26S proteasome regulatory subunit 4 (Psmc1) in Rattus norvegicus

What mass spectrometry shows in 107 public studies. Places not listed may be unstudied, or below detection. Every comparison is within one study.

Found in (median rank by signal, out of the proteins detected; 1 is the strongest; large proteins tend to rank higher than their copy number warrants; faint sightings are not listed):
• spermatids: rank 220 of 4200 (1 study)
• spermatocytes: rank 250 of 4300 (1 study)
• primitive heart tube: rank 330 of 7100 (1 study)
• heart primordium: rank 330 of 7200 (1 study)
• neurointermediate lobe of pituitary: rank 340 of 7400 (2 studies, 270 to 420)
• INS-1E cells: rank 350 of 6300 (2 studies, 240 to 460)
• Sertoli cells: rank 300 of 4400 (1 study)
• R28 cells: rank 330 of 4200 (1 study)
• PC12 cells: rank 340 of 3600 (3 studies, 290 to 380)
• NR8383 cells: rank 360 of 3700 (2 studies, 300 to 410)
• thymus: rank 370 of 3800 (1 study)
• INS-1 cells: rank 430 of 5000 (1 study)
• oligodendrocyte precursor cells: rank 350 of 3400 (1 study)
• left atrium: rank 520 of 5600 (1 study)
• RCS cells: rank 400 of 3400 (1 study)
• astrocytes: rank 420 of 3700 (1 study)
• right atrium: rank 540 of 5700 (1 study)
• cardiomyocytes: rank 430 of 3500 (4 studies, 320 to 480)
• cultured neuronal cells: rank 580 of 6300 (1 study)
• INS-1 832/13 cells: rank 430 of 3200 (1 study)
• cortical neurons: rank 460 of 3300 (2 studies, 430 to 480)
• prostate: rank 500 of 3900 (1 study)
• cerebellum molecular layer: rank 590 of 5100 (1 study)
• testis: rank 480 of 3000 (4 studies, 450 to 960)
• right ventricle: rank 650 of 5300 (1 study)
• left ventricle: rank 670 of 5400 (1 study)
• cerebellar white matter: rank 640 of 4900 (1 study)
• NR8383 macrophages: rank 340 of 1300 (1 study)
• lung: rank 670 of 5100 (3 studies, 350 to 750)
• atrial cardiomyocytes: rank 650 of 4400 (1 study)
• cardiac fibroblasts: rank 520 of 2800 (1 study)
• skeletal muscle: rank 510 of 2600 (2 studies, 490 to 530)
• frontal cortex: rank 770 of 5800 (2 studies, 410 to 1100)
• submandibular gland: rank 750 of 4700 (1 study)
• spleen: rank 570 of 2600 (1 study)
• cardiomyocyte-neuron co-culture: rank 570 of 2500 (1 study)
• lateral septum: rank 710 of 3800 (1 study)
• bone marrow mesenchymal stromal cells: rank 990 of 7300 (1 study)
• liver microtissues: rank 350 of 880 (1 study)
• heart ventricle: rank 560 of 2100 (1 study)
• C6 cells: rank 410 of 1100 (2 studies, 310 to 510)
• kidney: rank 820 of 4000 (6 studies, 580 to 1400)
• nucleus accumbens: rank 1000 of 5900 (2 studies, 870 to 1100)
• heart left ventricle: rank 790 of 3300 (4 studies, 450 to 990)
• liver: rank 800 of 3300 (13 studies, middle half 670 to 880)
• medial amygdala: rank 950 of 4500 (1 study)
• ovary: rank 710 of 2400 (1 study)
• brain: rank 800 of 3000 (8 studies, middle half 770 to 880)
• heart: rank 850 of 3100 (12 studies, middle half 680 to 960)
• blood: rank 580 of 1400 (1 study)
• hippocampus: rank 1000 of 4200 (10 studies, middle half 690 to 1200)
• glomerulus: rank 1300 of 6200 (1 study)
• kidney tubules: rank 1300 of 5900 (1 study)
• muscle: rank 630 of 1400 (1 study)
• medial prefrontal cortex: rank 1200 of 4500 (1 study)
• primary hepatocytes: rank 820 of 2200 (1 study)
• neocortex: rank 1200 of 3300 (1 study)
• spinal dorsal horn: rank 890 of 1700 (1 study)
• plantaris muscle: rank 760 of 1100 (1 study)
• trigeminal ganglion: rank 1600 of 4800 (1 study)
• spinal cord: rank 1800 of 5500 (4 studies, 610 to 2600)
• colon: rank 1000 of 1800 (1 study)
• cochlea: rank 1200 of 2000 (1 study)
• cerebral cortex: rank 1700 of 3900 (1 study)

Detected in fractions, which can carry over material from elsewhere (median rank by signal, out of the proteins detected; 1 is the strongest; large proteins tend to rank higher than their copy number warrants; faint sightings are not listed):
• INS-1E cells, cytoplasm: rank 280 of 6800 (1 study)
• brain, synaptic vesicles: rank 240 of 3200 (1 study)
• L6 myoblasts, membranes: rank 520 of 6200 (1 study)
• cardiomyocytes, membranes and myofilaments: rank 310 of 1500 (1 study)
• cultured neurons, membranes: rank 400 of 2300 (1 study)
• INS-1E cells, membranes: rank 810 of 9300 (1 study)
• cultured neuronal cells, culture medium: rank 500 of 2900 (1 study)
• liver, microsomes: rank 790 of 5400 (1 study)
• PC12 cells, culture medium: rank 480 of 1900 (1 study)
• hippocampus, synaptoneurosomes: rank 700 of 3800 (1 study)
• right ventricle, mitochondria: rank 730 of 2500 (1 study)
• frontal cortex, synaptosomes: rank 1400 of 6700 (1 study)
• INS-1E cells, nucleus: rank 2500 of 9300 (1 study)

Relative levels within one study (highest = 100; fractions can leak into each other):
• fractions of INS-1E cells: cytoplasm 100, whole 46, membranes 24, nucleus 6

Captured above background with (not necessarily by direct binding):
• biotinylated (+H2O2) vs non-activated (-H2O2) Cavβ2b-APEX2 pull-down — streptavidin pull-downs from adult rat cardiomyocytes expressing Cavβ2b-V5-APEX2, treated with biotin-phenol — quantified only in with H2O2 (n=3)
• PDE2A2-mCherry pull-down vs mCherry alone — RFP-Trap pull-downs from neonatal rat ventricular myocytes — quantified only in PDE2A2 bait (n=3)
• PDE3A1-mCherry pull-down vs mCherry alone — RFP-Trap pull-downs from neonatal rat ventricular myocytes — quantified only in PDE3A1 bait (n=3)
• PDE3A2-mCherry pull-down vs mCherry alone — RFP-Trap pull-downs from neonatal rat ventricular myocytes — quantified only in PDE3A2 bait (n=3)

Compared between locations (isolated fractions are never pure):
• cytoplasm vs total lysate — Rattus norvegicus INS-1E cells — 1.7× higher (n=3)
• membrane fraction vs total lysate — Rattus norvegicus INS-1E cells — 2.3× lower (n=3)
• nucleus vs total lysate — Rattus norvegicus INS-1E cells — 7.9× lower (n=3)
• testis vs kidney — Rattus norvegicus — 1.6× higher (n=4)